Mus musculus Galm Galactose mutarotase

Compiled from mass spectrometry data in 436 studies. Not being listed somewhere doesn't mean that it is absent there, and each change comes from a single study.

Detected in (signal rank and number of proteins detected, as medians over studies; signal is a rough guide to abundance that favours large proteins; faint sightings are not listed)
* MII oocytes | #150 of 5200 (3 studies, 120 to 280)
* late 2-cell embryo | #160 of 5200 (2 studies, 140 to 180)
* late 1-cell embryo | #180 of 5200 (2 studies, 150 to 200)
* mini-oocytes | #210 of 6000 (1 study)
* full-grown oocytes | #250 of 3200 (2 studies, 110 to 390)
* germinal vesicle oocytes | #290 of 3800 (2 studies, 170 to 410)
* morula | #240 of 2400 (4 studies, 140 to 470)
* 8-cell embryo | #260 of 1900 (4 studies, 150 to 320)
* small intestine | #430 of 5200 (3 studies, 120 to 440)
* 4-cell embryo | #260 of 1700 (4 studies, 160 to 280)
* 2-cell embryo | #290 of 1800 (2 studies, 260 to 320)
* 1-cell embryo | #320 of 2000 (2 studies, 320 to 330)
* cancer-associated fibroblasts | #560 of 5500 (1 study)
* oocytes | #360 of 2000 (7 studies, 100 to 4000)
* liver | #530 of 4500 (96 studies, middle half 380 to 780)
* metaphase II oocytes | #330 of 1600 (1 study)
* adipose tissue | #780 of 6500 (1 study)
* kidney | #700 of 5100 (27 studies, middle half 440 to 830)
* lacrimal gland | #390 of 1500 (1 study)
* primary hepatocytes | #740 of 4900 (2 studies, 440 to 1000)
* jejunum | #710 of 4500 (4 studies, 170 to 1400)
* oocytes and preimplantation embryos | #600 of 2600 (1 study)
* kidney cortex | #500 of 1700 (2 studies, 410 to 590)
* kidney tubules | #960 of 6100 (2 studies, 850 to 1100)
* large intestine | #1100 of 7300 (1 study)
* visceral adipose tissue | #1000 of 6300 (2 studies, 730 to 1300)
* subcutaneous adipose tissue | #1000 of 6200 (2 studies, 840 to 1200)
* thoracic aorta | #1200 of 7900 (1 study)
* brown adipose tissue | #920 of 4600 (9 studies, middle half 790 to 1100)
* stomach | #1200 of 7700 (3 studies, 1200 to 2300)
* cecum | #920 of 4200 (1 study)
* intestine | #1100 of 6000 (4 studies, 170 to 1800)
* cerebrospinal fluid | #610 of 1800 (1 study)
* hepatocytes | #1000 of 4900 (4 studies, 350 to 1800)
* gonadal adipose tissue | #1200 of 6400 (1 study)
* submandibular gland | #940 of 3900 (1 study)
* tear fluid | #510 of 1100 (1 study)
* kidney (Mus musculus with Mouse kidney parvovirus) | #730 of 2100 (1 study)
* subcutaneous white adipose tissue | #1300 of 6100 (3 studies, 860 to 1400)
* glomerulus | #1000 of 4200 (5 studies, 610 to 3100)
* distal colon | #1300 of 6000 (1 study)
* BV-2 cells | #1100 of 4300 (4 studies, 670 to 3500)
* intestinal organoids | #1100 of 4600 (3 studies, 890 to 1700)
* microglia | #1300 of 6100 (8 studies, middle half 1200 to 1800)
* blastocyst | #1100 of 4200 (5 studies, 360 to 1400)
* Paneth cells (Mus musculus with Salmonella enterica) | #1200 of 4600 (1 study)
* sublingual gland | #1100 of 3900 (1 study)
* Paneth cells | #1200 of 4600 (1 study)
* proximal colon | #1400 of 5900 (1 study)
* small intestine epithelium | #1200 of 4200 (2 studies, 910 to 1500)
* epididymal white adipose tissue | #1300 of 4800 (5 studies, 1100 to 2100)
* urine | #860 of 2000 (1 study)
* osteoclasts | #1100 of 3400 (1 study)
* C2C12 cells | #1500 of 6100 (2 studies, 1100 to 1900)
* right ventricle | #1400 of 4900 (3 studies, 1200 to 1700)
* ileum | #780 of 1600 (3 studies, 480 to 1400)
* left ventricle | #1400 of 4900 (4 studies, 1200 to 1700)
* hematopoietic stem cells | #1400 of 5100 (2 studies, 1000 to 1900)
* sciatic nerve | #1600 of 6400 (5 studies, 1200 to 2000)
* B16 cells | #1500 of 5600 (1 study)
* pancreatic epithelial cells | #1500 of 5400 (1 study)
* gonadal white adipose tissue | #680 of 1000 (1 study)
* cochlea | #760 of 1300 (1 study)
* CD4+ T cells | #1700 of 6100 (7 studies, 1400 to 4000)
* lung neutrophils | #1400 of 4200 (1 study)
* saliva | #1200 of 2700 (1 study)
* nucleus pulposus | #1400 of 4300 (1 study)
* peripheral nerve | #1200 of 2900 (1 study)
* spinal cord macrophages | #2100 of 8400 (1 study)
* pluripotent stem cells | #1900 of 7000 (1 study)
* embryo | #1700 of 5400 (2 studies, 200 to 3100)
* Hepa 1-6 cells | #1800 of 6100 (2 studies, 1700 to 1900)
* trachea | #820 of 1300 (1 study)
* paw skin | #1900 of 6900 (2 studies)
* brain endothelial cells | #1700 of 4900 (4 studies, 1100 to 2800)
* IMG microglial cells | #2100 of 7700 (2 studies, 2000 to 2200)
* γδT17 cells | #1900 of 6100 (1 study)
* right atrium | #1800 of 5500 (1 study)
* heart | #1700 of 4500 (21 studies, middle half 1300 to 2300)
* colon (Mus musculus with Citrobacter rodentium) | #1700 of 4700 (1 study)
* hepatoma cells | #2300 of 8600 (1 study)
* heart infarct border zone | #1400 of 2900 (1 study)
* pancreas | #2200 of 7400 (2 studies, 2000 to 2400)
* bone marrow-derived macrophages | #2000 of 6200 (7 studies, 1600 to 3400)
* abscess interface (Mus musculus with Staphylococcus aureus) | #1200 of 2200 (1 study)
* liver sinusoidal endothelial cells | #2100 of 6500 (1 study)
* prostate | #1500 of 3100 (2 studies, 1300 to 1600)
* left atrium | #2000 of 5500 (1 study)
* colonic mucus | #1000 of 1500 (1 study)
* colon | #1600 of 3700 (10 studies, middle half 1300 to 1800)
* heart left ventricle | #1900 of 4600 (4 studies, 1000 to 3000)
* CD8+ T cells | #2300 of 7100 (7 studies, 1700 to 4100)
* bEnd.3 cells | #2000 of 5300 (2 studies, 1400 to 2700)
* gonadal white adipocytes | #2400 of 7600 (1 study)
* N9 microglia | #2200 of 6300 (1 study)
* cortex | #2300 of 6700 (1 study)
* intestinal epithelial cells | #2400 of 7300 (1 study)
* tenocytes | #2200 of 6200 (1 study)
* astrocytes | #2400 of 6800 (2 studies, 2300 to 2400)
* tendon | #1800 of 3600 (1 study)
* rectus femoris muscle | #1500 of 2700 (1 study)
* spleen | #2600 of 7800 (8 studies, middle half 2300 to 3300)
* kidney abscess (Mus musculus with Staphylococcus aureus) | #1400 of 2100 (1 study)
* peritoneal macrophages | #2500 of 6800 (1 study)
* alveolar macrophages | #1900 of 4000 (1 study)
* thymus | #2800 of 7800 (3 studies, 2300 to 3400)
* aorta | #2100 of 4400 (3 studies, 1500 to 2200)
* bone marrow-derived dendritic cells | #1700 of 2900 (2 studies)
* macrophages | #2400 of 5500 (2 studies, 1900 to 2900)
* dorsal root ganglion | #3100 of 8800 (2 studies, 2900 to 3300)
* glomeruli | #3300 of 9700 (1 study)
* cortical thymic epithelial cells | #1800 of 2900 (1 study)
* calvarial osteoblasts | #2400 of 4800 (1 study)
* spinal cord | #2500 of 5400 (2 studies, 1600 to 3400)
* cortical astrocytes | #2800 of 6500 (1 study)
* splenic red pulp macrophages | #2800 of 6400 (1 study)
* cultured microglia | #3000 of 7000 (1 study)
* RAW264.7 cells (Mus musculus with Streptococcus suis) | #1900 of 2800 (1 study)
* ovary | #3000 of 6900 (2 studies, 2700 to 3200)
* colon epithelial cells | #3000 of 6800 (3 studies, 2200 to 3100)
* lung | #3000 of 6800 (10 studies, middle half 2700 to 3300)
* testis | #3400 of 8500 (4 studies, 2700 to 5700)
* bone marrow neutrophils | #2300 of 4100 (2 studies, 2000 to 2700)
* bone marrow | #3200 of 7600 (2 studies, 2500 to 3900)
* cardiomyocytes | #2800 of 5800 (2 studies, 2100 to 3500)
* B16-F10 cells | #3200 of 7400 (1 study)
* retina | #2800 of 5400 (6 studies, 1400 to 3100)
* liver endothelial cells | #2400 of 4100 (1 study)
* skeletal muscle | #2300 of 3600 (5 studies, 940 to 4300)
* muscle-tendon junction | #2200 of 3400 (1 study)
* soleus muscle | #2700 of 4900 (2 studies, 2600 to 2800)
* preosteoclasts | #2900 of 5600 (1 study)
* hippocampus | #3200 of 6800 (6 studies, 1600 to 4200)
* cardiac outflow tract | #3100 of 6200 (1 study)
* reprogrammed hepatocytes | #2400 of 3800 (1 study)
* granulosa cells | #2200 of 3200 (1 study)
* pancreatic cancer cells | #3400 of 7100 (1 study)
* ML-1 cells | #3300 of 7000 (1 study)
* muscle stem cells | #3100 of 5900 (2 studies, 2200 to 4000)
* embryonic stem cells | #3000 of 5500 (16 studies, middle half 2600 to 3600)
* neural retina | #3300 of 6200 (2 studies, 2400 to 4200)
* gastrocnemius muscle | #2700 of 4100 (3 studies, 2200 to 3100)
* immortalized macrophages | #3000 of 4900 (1 study)
* blood myeloid cells | #3300 of 6000 (1 study)
* skin fibroblasts | #3100 of 5400 (1 study)
* immortalized bone marrow-derived macrophages | #3100 of 5100 (3 studies, 2000 to 3500)
* blood progenitor cells | #3900 of 8300 (1 study)
* skin | #3200 of 5400 (2 studies, 1700 to 4700)
* lung fibroblasts | #3700 of 7100 (1 study)
* cerebral cortex | #3800 of 7200 (3 studies, 2800 to 5400)
* lung tumor | #3300 of 5500 (1 study)
* embryonic fibroblasts | #3600 of 6400 (11 studies, middle half 2600 to 4200)
* lung adenocarcinoma cells | #3400 of 5500 (1 study)
* diaphragm | #3600 of 6100 (1 study)
* brain | #4000 of 7500 (9 studies, middle half 3600 to 4800)
* T cells | #3700 of 6100 (3 studies, 2600 to 4000)
* lymph node T cells | #4000 of 7000 (1 study)
* embryo head | #4100 of 7400 (1 study)
* neuroblastoma tumor | #4400 of 8200 (2 studies, 3200 to 5700)
* pericytes | #3500 of 5000 (1 study)
* MutuDC cells | #4000 of 6400 (1 study)
* bone marrow inflammatory monocytes | #4200 of 6700 (1 study)
* Th2 cells | #4400 of 7100 (1 study)
* cerebellum | #4500 of 6900 (3 studies, 4000 to 4600)
* forebrain | #4700 of 7600 (1 study)
* kidney glomerulus | #5200 of 8800 (1 study)
* fibroblasts | #5000 of 7900 (1 study)
* mammary xenograft tumor (Homo sapiens with Mus musculus) | #5600 of 8100 (1 study)

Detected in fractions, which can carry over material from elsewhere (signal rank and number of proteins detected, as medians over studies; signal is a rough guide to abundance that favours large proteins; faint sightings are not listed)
* Melan-A cells, extracellular vesicles | #110 of 830 (1 study)
* liver, cytoplasm | #520 of 6600 (1 study)
* primary hepatocytes, culture medium | #350 of 2900 (1 study)
* liver, post-nuclear supernatant | #500 of 3800 (1 study)
* mesothelial cells, cytosol | #550 of 4200 (1 study)
* liver, membranes | #540 of 3500 (1 study)
* cultured cancer cell lines, extracellular vesicles | #340 of 1400 (1 study)
* cancer-associated fibroblasts, culture medium | #580 of 3400 (1 study)
* hepatocytes, culture medium | #400 of 1400 (1 study)
* bone marrow neutrophils, neutrophil extracellular traps | #960 of 4600 (1 study)
* gonadal white adipocytes, culture medium | #1200 of 6900 (1 study)
* hepatic stellate cells, cytosol | #810 of 3100 (1 study)
* small intestinal epithelial cells, cytosol | #1300 of 4900 (1 study)
* C2C12 cells, cytoplasm | #2000 of 6900 (1 study)
* brain microvessels, microvascular fragments | #2300 of 9100 (1 study)

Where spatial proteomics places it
* cytosol | kidney, liver
* cytoplasm | liver

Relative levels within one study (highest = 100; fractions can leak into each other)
* 4-cell embryo 100, metaphase II oocytes 88, 8-cell embryo 85, 2-cell embryo 84, down to blastocyst 14
* liver 100, kidney 76, brain 9
* kidney 100, thymus 31, spleen 27, lung 19
* 4-cell embryo 100, 8-cell embryo 92, morula 89, MII oocytes 88, down to blastocyst 38
* BV-2 cells 100, microglia 26, cultured microglia 13
* liver 100, kidney 80, brain 20
* liver 100, kidney 85, small intestine 57, gonadal adipose tissue 28, down to brain 3
* sciatic nerve 100, paw skin 48, dorsal spinal cord 37, dorsal root ganglion 28

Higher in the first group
* trametinib plus nintedanib (3 days) vs untreated — secreted proteins in concentrated culture supernatant of mouse 9091 pancreatic cancer cells — 2.5× (n=3)
* trametinib plus nintedanib (7 days) vs untreated — secreted proteins in concentrated culture supernatant of mouse 9091 pancreatic cancer cells — 4× (n=3)
* Myc knockout vs control — splenic follicular B cells from mice, sorted and activated in culture with anti-IgM and IL-4 for 24 h — 3.4× (n=3)
* FOXK1 overexpression vs empty vector, both activated with CD3/CD28 for 48 h — primary CD4+ T cells from mice transduced with a Foxk1 vector vs primary CD4+ T cells from mice transduced with an empty vector — 1.5× (n=4)
* Usp30 knockout vs wild type, both restimulated with anti-CD3 for 4.5 h plus cycloheximide — in vitro activated cytotoxic T lymphocytes from mouse, maintained in IL-2 — 3.1× (n=4)
* Ctu1 knockout vs control, both with 50 nM rapamycin — mouse EPP2 pancreatic cancer cells with doxycycline-induced Cas9 — 1.8× (n=5)
* Elp3 knockout vs control, both with 50 nM rapamycin — mouse EPP2 pancreatic cancer cells with doxycycline-induced Cas9 — 1.9× (n=5)
* differentiated enterocyte-like state (Wnt inhibition with IWP-2) vs crypt-like state (Wnt stimulation with CHIR99021) — mini-gut organoids grown from mouse Lgr5+ intestinal stem cells in Matrigel — 5.3× (n=3)
* differentiated enterocyte-like state (Wnt inhibition with IWP-2) vs crypt-like state (Wnt stimulation with CHIR99021) — culture medium of mini-gut organoids grown from mouse Lgr5+ intestinal stem cells — 3.1× (n=2)
* differentiated (Wnt inhibition, IWP-2) vs crypt-like (Wnt stimulation, CHIR99021) — mini-gut organoids grown in Matrigel from mouse Lgr5+ intestinal stem cells — 5.4× (n=3)
* 4-OHT-induced Cdk8 deletion (Cdk8/19 knockout) vs ethanol vehicle — small intestinal organoids from VillinCreER T2 Cdk8 flox/flox Cdk19 knockout mice — 1.6× (n=3)
* 4 weeks vs 1 week of age — kidney of C57BL/6J mice — 2.9× (n=10)
* NPLC0393 vs no NPLC0393, both with CCl4 — liver of male C57BL/6 mice — 1.4× (n=3)
* NRF1 knockout vs control — liver of adult C57BL/6 mice — 1.6× (n=12)
* 450 mOsm/l medium vs 350 mOsm/l control, both at 37 °C — quiescent primary lung fibroblasts from mice, grown to confluence in culture — 1.8× (n=2)
* Ndufs4 knockout vs non-targeting control — allograft tumors of mouse melanoma cells grown in C57BL/6 mice — 1.7× (n=4)
* postnatal day 5 vs day 2 — oocytes isolated from mouse ovaries — 7.5× (n=6)
* postnatal day 10 vs day 5 — oocytes isolated from mouse ovaries — 1.6× (n=6)
* postnatal day 15 vs day 10 — oocytes isolated from mouse ovaries — 2× (n=6)
* beta-cell Vps41 knockout vs floxed control — pancreatic islets of female mice — 3.9× (n=3)
* 14-week-old vs 4-week-old females — sciatic nerve of C57BL/6J mice — 2× (n=3)
* zygotene vs leptotene spermatocytes — sorted male germ cells from mouse testis — quantified only in Zygotene (n=3)

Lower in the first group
* blastocyst vs full-grown oocyte — blastocysts from C57BL/6J female x PWK/PhJ male mice, cultured in vitro from 8-cell embryos vs full-grown oocytes of C57BL/6J female mice — 6.4× (n=2)
* GATA-2 -77 enhancer mutant vs wild type — FACS-sorted blood progenitor cells from mice — 1.6× (n=3)
* Candida albicans infection (5 days) vs PBS injection — flow-sorted bone marrow neutrophils of adult mice — 1.6× (n=3)
* high-fat diet vs normal chow diet — interscapular brown adipose tissue of mice — 1.5× (n=4)
* CD3/CD28 activation for 48 h vs non-stimulated, empty vector — primary CD4+ T cells from mice transduced with an empty vector — 2.1× (n=4)
* CD3/CD28 stimulation for 48 h vs not stimulated, Foxk1 knockout — CD8+ T cells from wild-type mice — 2.8× (n=4)
* neonatal vs normal-hearing adult — cochleae of male BALB/c mice vs cochleae of adult male BALB/c mice — 2× (n=3)
* wild-type C. rodentium-attached cells (6 dpi) vs uninfected — EpCAM+ colonic epithelial cells sorted from distal colon of C57BL/6 mice — 7× (n=3)
* CRM12 C. rodentium-attached cells (6 dpi) vs uninfected — EpCAM+ colonic epithelial cells sorted from distal colon of C57BL/6 mice — 4.5× (n=3)
* C. rodentium-attached vs non-attached cells, wild-type infection at 6 dpi — EpCAM+ colonic epithelial cells sorted from distal colon of C57BL/6 mice — 1.7× (n=3)
* C. rodentium-attached vs non-attached cells, CRM12 infection at 6 dpi — EpCAM+ colonic epithelial cells sorted from distal colon of C57BL/6 mice — 1.5× (n=3)
* 48 h of epiblast-like cell induction vs untreated — mouse embryonic stem cells (E14TG2a) differentiated towards epiblast-like cells — 2.1× (n=4)
* 72 h of epiblast-like cell induction vs untreated — mouse embryonic stem cells (E14TG2a) differentiated towards epiblast-like cells — 2.1× (n=4)
* epiblast-like cells (48 h differentiation) vs naive embryonic stem cells, both wild type — epiblast-like cells differentiated for 48 h from mouse J1 embryonic stem cells vs naive mouse J1 embryonic stem cells cultured in 2i/LIF — 1.8× (n=3)
* 4 weeks high-fat diet then 4 weeks chow vs 8 weeks regular chow — epididymal visceral white adipose tissue of mice — 3× (n=5)
* 96 h vs 0 h — mouse embryonic stem cell-derived gastruloids — 2× (n=3)
* 120 h vs 0 h — mouse embryonic stem cell-derived gastruloids — 1.9× (n=3)
* Pam3CSK4 priming then transfected Kdo2-lipid A vs untreated — immortalized bone-marrow-derived macrophages from mice — 2.4× (n=3)
* LPS (24 h) vs untreated, in MARCKS knockout cells — immortalized mouse macrophages with CRISPR MARCKS knockout — 2.1× (n=3)
* wild-type Citrobacter rodentium infection vs uninfected — intestinal epithelial cells isolated from the colon of mice — 2.4× (n=2)
* Coxiella burnetii infection vs uninfected — extracellular vesicles from J774 mouse macrophage cultures — 1.6×
* unilateral ureteral obstruction vs sham operation — kidney of adult mice — 3.8× (n=5)
* liver-specific Uox knockout vs control — kidney of mice with hepatocyte-specific Uox deletion and control mice — 1.5× (n=6)
* AML1-ETO-driven vs MLL-AF9-driven leukemia — leukemia stem cell-enriched GFP+Kit+ bone marrow cells from mice transplanted with LSK cells transduced with an oncogene — 2.5× (n=4)
* DEN-induced tumor vs saline-treated liver — mitochondria isolated from liver of adult C3H/HeJ mice — 2.7× (n=8)
* DEN-induced tumor vs nontumor tissue of DEN-treated mice — mitochondria isolated from liver of adult C3H/HeJ mice — 2× (n=9)
* CCl4 vs olive oil control — liver of male C57BL/6 mice — 1.6× (n=3)
* hepatocyte Tsc1 knockout with RagA GTP vs wild type — livers of adult female mice after 24 h fasting — 1.4× (n=4)
* advanced NASH (fibrotic) vs normal — liver of mice — 1.6× (n=8)
* liver-specific Lonp1 knockout vs wild type — liver of mice — 1.8× (n=3)
* 4F mini-oocytes (day 21) vs in vivo fully grown oocytes — oocyte-like cells (mini-oocytes) induced in culture from mouse embryonic stem cells vs fully grown oocytes collected from ovaries of mice — 2.5× (n=3)
* 8F mini-oocytes (day 21) vs in vivo fully grown oocytes — oocyte-like cells (mini-oocytes) induced in culture from mouse embryonic stem cells vs fully grown oocytes collected from ovaries of mice — 2.5× (n=3)
* 24 h activation with anti-CD3/CD28 vs resting, young mice — naive CD4+ T cells purified from spleens of mice — 1.7× (n=3)
* Pkp2 conditional knockout vs control — right ventricle of mice — 1.4× (n=5)

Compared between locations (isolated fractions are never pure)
* isolated brain endothelial cells vs full brain tissue — Mus musculus — 3.2× higher (n=4)
* cTECs vs mTECs — Mus musculus — 1.3× lower (n=3)
* kidney vs brain — Mus musculus — 8.6× higher (n=2)
* kidney vs brain — Mus musculus — 4× higher (n=2)
* liver vs brain — Mus musculus — 11× higher (n=2)
* liver vs brain — Mus musculus — 5× higher (n=2)
* lung vs kidney — Mus musculus — 5.6× lower (n=3)
* lung vs liver — Mus musculus membranes — quantified only in Liver untreated (n=3)
* lung vs liver, ZT7 — Mus musculus nuclear extract — 1.8× lower (n=3)
* lung vs liver, ZT10 — Mus musculus nuclear extract — quantified only in Liver ZT10 (n=3)
* pDC vs cDC2 — Mus musculus — 2.4× lower (n=4)